Danio rerio ak3 (GTP:AMP phosphotransferase AK3, mitochondrial)

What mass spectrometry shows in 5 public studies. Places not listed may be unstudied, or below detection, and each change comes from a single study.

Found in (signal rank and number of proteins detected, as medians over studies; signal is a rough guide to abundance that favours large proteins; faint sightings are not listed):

ventricle | rank 1400 of 5000 (1 study)
atrium | rank 1600 of 5300 (1 study)
PAC2 cells | rank 2000 of 6400 (1 study)
larval trunk | rank 2700 of 5700 (1 study)
sperm | rank 3200 of 4700 (1 study)

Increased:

bbs1 knockout vs wild type, in whole eyes of adult zebrafish: 2.7x (n=4)
day 28 (late stationary phase) vs day 4 (early exponential phase), in zebrafish PAC2 embryonic cell line cultured cells: 1.6x (n=3)